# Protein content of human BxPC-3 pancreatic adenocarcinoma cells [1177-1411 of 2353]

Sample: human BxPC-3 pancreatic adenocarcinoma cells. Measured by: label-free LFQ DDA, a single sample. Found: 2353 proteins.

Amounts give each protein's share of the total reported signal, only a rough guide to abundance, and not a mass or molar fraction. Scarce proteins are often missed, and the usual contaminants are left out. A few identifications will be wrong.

1177. HSDL2 (Hydroxysteroid dehydrogenase-like protein 2)	78 ppm
1178. ADRM1 (Proteasomal ubiquitin receptor ADRM1)	78 ppm
1179. DNAJC3 (DnaJ homolog subfamily C member 3)	78 ppm
1180. ECPAS (Proteasome adapter and scaffold protein ECM29)	78 ppm
1181. TM9SF3 (Transmembrane 9 superfamily member 3)	78 ppm
1182. TAX1BP3 (Tax1-binding protein 3)	78 ppm
1183. DNAJC5 (DnaJ homolog subfamily C member 5)	78 ppm
1184. GMFB (Glia maturation factor beta)	78 ppm
1185. HMGA2 (High mobility group protein HMGI-C)	78 ppm
1186. VAMP8 (Vesicle-associated membrane protein 8)	78 ppm
1187. GNPDA1 (Glucosamine-6-phosphate deaminase 1)	77 ppm
1188. EDC4 (Enhancer of mRNA-decapping protein 4)	77 ppm
1189. COPS6 (COP9 signalosome complex subunit 6)	77 ppm
1190. TMEM33 (Transmembrane protein 33)	77 ppm
1191. GET3 (ATPase GET3)	77 ppm
1192. LAMB1 (Laminin subunit beta-1)	77 ppm
1193. UCHL5 (Ubiquitin carboxyl-terminal hydrolase isozyme L5)	77 ppm
1194. PLAA (Phospholipase A-2-activating protein)	77 ppm
1195. RECQL (ATP-dependent DNA helicase Q1)	77 ppm
1196. CAT (Catalase)	77 ppm
1197. CTBP1 (C-terminal-binding protein 1)	77 ppm
1198. MRE11 (Double-strand break repair protein MRE11)	77 ppm
1199. VPS4B (Vacuolar protein sorting-associated protein 4B)	76 ppm
1200. NPC2 (NPC intracellular cholesterol transporter 2)	76 ppm
1201. ARF5 (ADP-ribosylation factor 5)	76 ppm
1202. PLOD3 (Multifunctional procollagen lysine hydroxylase and glycosyltransferase LH3)	76 ppm
1203. PITPNB (Phosphatidylinositol transfer protein beta isoform)	76 ppm
1204. GATAD2A (Transcriptional repressor p66-alpha)	76 ppm
1205. FAM98B (Protein FAM98B)	76 ppm
1206. ELP1 (Elongator complex protein 1)	76 ppm
1207. EFNB1 (Ephrin-B1)	75 ppm
1208. IFIT3 (Interferon-induced protein with tetratricopeptide repeats 3)	75 ppm
1209. HNRNPH2 (Heterogeneous nuclear ribonucleoprotein H2)	75 ppm
1210. APLP2 (Amyloid beta precursor like protein 2)	75 ppm
1211. SPCS2 (Signal peptidase complex subunit 2)	75 ppm
1212. NUP153 (Nuclear pore complex protein Nup153)	75 ppm
1213. EBNA1BP2 (Probable rRNA-processing protein EBP2)	74 ppm
1214. UBR4 (E3 ubiquitin-protein ligase UBR4)	74 ppm
1215. MCCC2 (Methylcrotonoyl-CoA carboxylase beta chain, mitochondrial)	74 ppm
1216. SUCLG1 (Succinate--CoA ligase [ADP/GDP-forming] subunit alpha, mitochondrial)	74 ppm
1217. BAG6 (Large proline-rich protein BAG6)	74 ppm
1218. SMU1 (WD40 repeat-containing protein SMU1)	74 ppm
1219. NSDHL (Sterol-4-alpha-carboxylate 3-dehydrogenase, decarboxylating)	74 ppm
1220. CSTF2 (Cleavage stimulation factor subunit 2)	74 ppm
1221. NOMO2/NOMO3 (BOS complex subunit NOMO2)	74 ppm
1222. MYBBP1A (Myb-binding protein 1A)	74 ppm
1223. RPA1 (Replication protein A 70 kDa DNA-binding subunit)	74 ppm
1224. PPAT (Amidophosphoribosyltransferase)	74 ppm
1225. FHL1 (Four and a half LIM domains protein 1)	73 ppm
1226. PFKL (ATP-dependent 6-phosphofructokinase, liver type)	73 ppm
1227. TTC1 (Tetratricopeptide repeat protein 1)	73 ppm
1228. NAPA (Alpha-soluble NSF attachment protein)	73 ppm
1229. SCRN1 (Secernin-1)	72 ppm
1230. ABCF1 (ATP-binding cassette sub-family F member 1)	72 ppm
1231. GPS1 (COP9 signalosome complex subunit 1)	72 ppm
1232. USP7 (Ubiquitin carboxyl-terminal hydrolase 7)	72 ppm
1233. VAMP2 (Vesicle-associated membrane protein 2)	72 ppm
1234. BCCIP (BRCA2 and CDKN1A-interacting protein)	72 ppm
1235. PGLS (6-phosphogluconolactonase)	72 ppm
1236. TCEA1 (Transcription elongation factor A protein 1)	72 ppm
1237. MTA2 (Metastasis-associated protein MTA2)	72 ppm
1238. HDAC2 (Histone deacetylase 2)	72 ppm
1239. ACBD3 (Golgi resident protein GCP60)	72 ppm
1240. TSPAN14 (Tetraspanin-14)	72 ppm
1241. PFKM (ATP-dependent 6-phosphofructokinase, muscle type)	72 ppm
1242. POLD1 (DNA polymerase delta catalytic subunit)	72 ppm
1243. RNPS1 (RNA-binding protein with serine-rich domain 1)	71 ppm
1244. FDXR (NADPH:adrenodoxin oxidoreductase, mitochondrial)	71 ppm
1245. TOMM40 (Mitochondrial import receptor subunit TOM40 homolog)	71 ppm
1246. FLII (Protein flightless-1 homolog)	71 ppm
1247. CARHSP1 (Calcium-regulated heat-stable protein 1)	71 ppm
1248. PSPC1 (Paraspeckle component 1)	71 ppm
1249. LETM1 (Mitochondrial proton/calcium exchanger protein)	71 ppm
1250. NCKAP1 (Nck-associated protein 1)	71 ppm
1251. DNAJC8 (DnaJ homolog subfamily C member 8)	71 ppm
1252. YLPM1 (YLP motif-containing protein 1)	70 ppm
1253. IL18 (Interleukin-18)	70 ppm
1254. PPP2R2A (Serine/threonine-protein phosphatase 2A 55 kDa regulatory subunit B alpha isoform)	70 ppm
1255. ZNF326 (DBIRD complex subunit ZNF326)	70 ppm
1256. PRRC2C (Protein PRRC2C)	70 ppm
1257. LSM8 (U6 snRNA-associated Sm-like protein LSm8)	70 ppm
1258. MESD (LRP chaperone MESD)	70 ppm
1259. TIMM50 (Mitochondrial import inner membrane translocase subunit TIM50)	70 ppm
1260. TOR1AIP1 (Torsin-1A-interacting protein 1)	70 ppm
1261. CELF1 (CUGBP Elav-like family member 1)	70 ppm
1262. KYNU (Kynureninase)	70 ppm
1263. MAGEB2 (Melanoma-associated antigen B2)	70 ppm
1264. SF3B6 (Splicing factor 3B subunit 6)	69 ppm
1265. ERAP2 (Endoplasmic reticulum aminopeptidase 2)	69 ppm
1266. SNRPE (Small nuclear ribonucleoprotein E)	69 ppm
1267. PTPRF (Receptor-type tyrosine-protein phosphatase F)	69 ppm
1268. MYCBP (c-Myc-binding protein)	68 ppm
1269. SLC25A6 (ADP/ATP translocase 3)	68 ppm
1270. ARPC5L (Actin-related protein 2/3 complex subunit 5-like protein)	68 ppm
1271. SERPINB9 (Serpin B9)	68 ppm
1272. BOP1 (Ribosome biogenesis protein BOP1)	68 ppm
1273. SAR1A (Small COPII coat GTPase SAR1A)	68 ppm
1274. SNX6 (Sorting nexin-6)	68 ppm
1275. SUCLG2 (Succinate--CoA ligase [GDP-forming] subunit beta, mitochondrial)	68 ppm
1276. CIAPIN1 (Anamorsin)	68 ppm
1277. ATP6V1B2 (V-type proton ATPase subunit B, brain isoform)	67 ppm
1278. MYH14 (Myosin-14)	67 ppm
1279. FST (Follistatin)	67 ppm
1280. GFUS (GDP-L-fucose synthase)	67 ppm
1281. UBA3 (NEDD8-activating enzyme E1 catalytic subunit)	67 ppm
1282. ACSL4 (Long-chain-fatty-acid--CoA ligase 4)	67 ppm
1283. PABPN1/BCL2L2 (Polyadenylate-binding protein 2)	67 ppm
1284. COPS5 (COP9 signalosome complex subunit 5)	67 ppm
1285. SRSF11 (Serine/arginine-rich splicing factor 11)	67 ppm
1286. TBL1XR1 (F-box-like/WD repeat-containing protein TBL1XR1)	66 ppm
1287. PACSIN2 (Protein kinase C and casein kinase substrate in neurons protein 2)	66 ppm
1288. MRTO4 (mRNA turnover protein 4 homolog)	66 ppm
1289. COPS4 (COP9 signalosome complex subunit 4)	66 ppm
1290. PML (Protein PML)	66 ppm
1291. SNRPB2 (U2 small nuclear ribonucleoprotein B'')	66 ppm
1292. HADH (Hydroxyacyl-coenzyme A dehydrogenase, mitochondrial)	66 ppm
1293. IMPDH1 (Inosine-5'-monophosphate dehydrogenase 1)	66 ppm
1294. PELP1 (Proline-, glutamic acid- and leucine-rich protein 1)	65 ppm
1295. SART1 (U4/U6.U5 tri-snRNP-associated protein 1)	65 ppm
1296. SNX12 (Sorting nexin-12)	65 ppm
1297. PLOD1 (Procollagen-lysine,2-oxoglutarate 5-dioxygenase 1)	65 ppm
1298. AFG3L2 (Mitochondrial inner membrane m-AAA protease component AFG3L2)	65 ppm
1299. TNPO3 (Transportin-3)	65 ppm
1300. KPNA6/KPNA5 (Importin subunit alpha-7)	65 ppm
1301. AP1G1 (AP-1 complex subunit gamma-1)	65 ppm
1302. PDXK (Pyridoxal kinase)	64 ppm
1303. SMARCC2 (SWI/SNF complex subunit SMARCC2)	64 ppm
1304. DDX18 (ATP-dependent RNA helicase DDX18)	64 ppm
1305. PEPD (Xaa-Pro dipeptidase)	64 ppm
1306. GOLM1 (Golgi membrane protein 1)	64 ppm
1307. NDUFA4 (Cytochrome c oxidase subunit NDUFA4)	64 ppm
1308. BLVRB (Flavin reductase (NADPH))	64 ppm
1309. TCERG1 (Transcription elongation regulator 1)	64 ppm
1310. DHRS7 (Dehydrogenase/reductase SDR family member 7)	64 ppm
1311. AP3B1 (AP-3 complex subunit beta-1)	64 ppm
1312. DRG1 (Developmentally-regulated GTP-binding protein 1)	64 ppm
1313. RAE1 (mRNA export factor RAE1)	64 ppm
1314. BAIAP2 (BAR/IMD domain-containing adapter protein 2)	64 ppm
1315. ADAM10 (Disintegrin and metalloproteinase domain-containing protein 10)	64 ppm
1316. NDUFS1 (NADH-ubiquinone oxidoreductase 75 kDa subunit, mitochondrial)	63 ppm
1317. MOV10 (Helicase MOV-10)	63 ppm
1318. SEPTIN10 (Septin-10)	63 ppm
1319. SEC31A (Protein transport protein Sec31A)	63 ppm
1320. RPA3 (Replication protein A 14 kDa subunit)	63 ppm
1321. PKP1 (Plakophilin-1)	63 ppm
1322. SCFD1 (Sec1 family domain-containing protein 1)	63 ppm
1323. SMNDC1 (Survival of motor neuron-related-splicing factor 30)	63 ppm
1324. RAVER1 (Ribonucleoprotein PTB-binding 1)	62 ppm
1325. ACOT9 (Acyl-coenzyme A thioesterase 9, mitochondrial)	62 ppm
1326. SH3GL1 (Endophilin-A2)	62 ppm
1327. SRPRA (Signal recognition particle receptor subunit alpha)	62 ppm
1328. PPME1 (Protein phosphatase methylesterase 1)	62 ppm
1329. ERP29 (Endoplasmic reticulum resident protein 29)	62 ppm
1330. POLR2B (DNA-directed RNA polymerase II subunit RPB2)	62 ppm
1331. ETHE1 (Persulfide dioxygenase ETHE1, mitochondrial)	62 ppm
1332. ME1 (NADP-dependent malic enzyme)	62 ppm
1333. DCTD (Deoxycytidylate deaminase)	62 ppm
1334. SRPRB (Signal recognition particle receptor subunit beta)	62 ppm
1335. DDX23 (Probable ATP-dependent RNA helicase DDX23)	62 ppm
1336. PYCR2 (Pyrroline-5-carboxylate reductase 2)	61 ppm
1337. ECE1 (Endothelin-converting enzyme 1)	61 ppm
1338. SON (Protein SON)	61 ppm
1339. SRXN1 (Sulfiredoxin-1)	60 ppm
1340. DIS3 (Exosome complex exonuclease RRP44)	60 ppm
1341. PMPCB (Mitochondrial-processing peptidase subunit beta)	60 ppm
1342. GRSF1 (G-rich sequence factor 1)	60 ppm
1343. LAMB3 (Laminin subunit beta-3)	60 ppm
1344. TFAM (Transcription factor A, mitochondrial)	60 ppm
1345. PKP2 (Plakophilin-2)	60 ppm
1346. STK26 (Serine/threonine-protein kinase 26)	60 ppm
1347. OSTF1 (Osteoclast-stimulating factor 1)	60 ppm
1348. NAXE (NAD(P)H-hydrate epimerase)	60 ppm
1349. IDH3G (Isocitrate dehydrogenase [NAD] subunit gamma, mitochondrial)	60 ppm
1350. NAE1 (NEDD8-activating enzyme E1 regulatory subunit)	59 ppm
1351. IDH2 (Isocitrate dehydrogenase [NADP], mitochondrial)	59 ppm
1352. POLR2H (DNA-directed RNA polymerases I, II, and III subunit RPABC3)	59 ppm
1353. ECH1 (Delta(3,5)-Delta(2,4)-dienoyl-CoA isomerase, mitochondrial)	59 ppm
1354. HSPBP1 (Hsp70-binding protein 1)	59 ppm
1355. PES1 (Pescadillo homolog)	59 ppm
1356. YAP1 (Transcriptional coactivator YAP1)	59 ppm
1357. CYCS (Cytochrome c)	59 ppm
1358. PUS7 (Pseudouridylate synthase 7 homolog)	59 ppm
1359. TBCD (Tubulin-specific chaperone D)	59 ppm
1360. UQCRH (Cytochrome b-c1 complex subunit 6, mitochondrial)	59 ppm
1361. ACADVL (Very long-chain specific acyl-CoA dehydrogenase, mitochondrial)	58 ppm
1362. SEC23A (Protein transport protein Sec23A)	58 ppm
1363. DDX39A (ATP-dependent RNA helicase DDX39A)	58 ppm
1364. NUP205 (Nuclear pore complex protein Nup205)	58 ppm
1365. SYPL1 (Synaptophysin-like protein 1)	58 ppm
1366. CPSF7 (Cleavage and polyadenylation specificity factor subunit 7)	58 ppm
1367. PHPT1 (14 kDa phosphohistidine phosphatase)	57 ppm
1368. COASY (Bifunctional coenzyme A synthase)	57 ppm
1369. SDHB (Succinate dehydrogenase [ubiquinone] iron-sulfur subunit, mitochondrial)	57 ppm
1370. MEAK7 (MTOR-associated protein MEAK7)	57 ppm
1371. FAF2 (FAS-associated factor 2)	57 ppm
1372. LSM3 (U6 snRNA-associated Sm-like protein LSm3)	57 ppm
1373. HMGN3 (High mobility group nucleosome-binding domain-containing protein 3)	57 ppm
1374. ELOVL1 (Very long chain fatty acid elongase 1)	56 ppm
1375. PON2 (Serum paraoxonase/arylesterase 2)	56 ppm
1376. TIMM13 (Mitochondrial import inner membrane translocase subunit Tim13)	56 ppm
1377. DNAJC7 (DnaJ homolog subfamily C member 7)	56 ppm
1378. FKBP2 (Peptidyl-prolyl cis-trans isomerase FKBP2)	56 ppm
1379. GSDME (Gasdermin-E)	56 ppm
1380. HEBP2 (Heme-binding protein 2)	56 ppm
1381. KPNA3 (Importin subunit alpha-4)	56 ppm
1382. EVPL (Envoplakin)	56 ppm
1383. ACACA (Acetyl-CoA carboxylase 1)	56 ppm
1384. BID (BH3-interacting domain death agonist)	55 ppm
1385. ATP5ME (ATP synthase F(0) complex subunit e, mitochondrial)	55 ppm
1386. CHP1 (Calcineurin B homologous protein 1)	55 ppm
1387. ARL8A (ADP-ribosylation factor-like protein 8A)	55 ppm
1388. NDUFA5 (NADH dehydrogenase [ubiquinone] 1 alpha subcomplex subunit 5)	55 ppm
1389. AJUBA (LIM domain-containing protein ajuba)	55 ppm
1390. ACP1 (Low molecular weight phosphotyrosine protein phosphatase)	55 ppm
1391. COLGALT1 (Procollagen galactosyltransferase 1)	55 ppm
1392. AIMP2 (Aminoacyl tRNA synthase complex-interacting multifunctional protein 2)	55 ppm
1393. ZC3H15 (Zinc finger CCCH domain-containing protein 15)	55 ppm
1394. PPIL1 (Peptidyl-prolyl cis-trans isomerase-like 1)	55 ppm
1395. SNW1 (SNW domain-containing protein 1)	54 ppm
1396. HDGFL2 (Hepatoma-derived growth factor-related protein 2)	54 ppm
1397. SDF4 (45 kDa calcium-binding protein)	54 ppm
1398. ECHDC1 (Ethylmalonyl-CoA decarboxylase)	54 ppm
1399. WBP11 (WW domain-binding protein 11)	54 ppm
1400. IVD (Isovaleryl-CoA dehydrogenase, mitochondrial)	54 ppm
1401. AASDHPPT (L-aminoadipate-semialdehyde dehydrogenase-phosphopantetheinyl transferase)	54 ppm
1402. CNOT1 (CCR4-NOT transcription complex subunit 1)	54 ppm
1403. OASL (2'-5'-oligoadenylate synthase-like protein)	53 ppm
1404. TM9SF2 (Transmembrane 9 superfamily member 2)	53 ppm
1405. P4HA1 (Prolyl 4-hydroxylase subunit alpha-1)	53 ppm
1406. DNPEP (Aspartyl aminopeptidase)	53 ppm
1407. EML4 (Echinoderm microtubule-associated protein-like 4)	53 ppm
1408. BROX (BRO1 domain-containing protein BROX)	53 ppm
1409. COX17 (Cytochrome c oxidase copper chaperone)	53 ppm
1410. WDR12 (Ribosome biogenesis protein WDR12)	53 ppm
1411. PDS5A (Sister chromatid cohesion protein PDS5 homolog A)	53 ppm